# CLIC2 (Chloride intracellular channel 2) in Equus caballus

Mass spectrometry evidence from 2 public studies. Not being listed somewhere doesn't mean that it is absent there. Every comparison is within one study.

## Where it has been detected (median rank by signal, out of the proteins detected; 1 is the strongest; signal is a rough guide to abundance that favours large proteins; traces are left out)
  common digital extensor tendon  rank 1500 of 3800 (1 study)
  superficial digital flexor tendon  rank 1600 of 4600 (1 study)
  deep digital flexor tendon  rank 1600 of 3900 (1 study)
  myofibroblasts  rank 1500 of 3200 (1 study)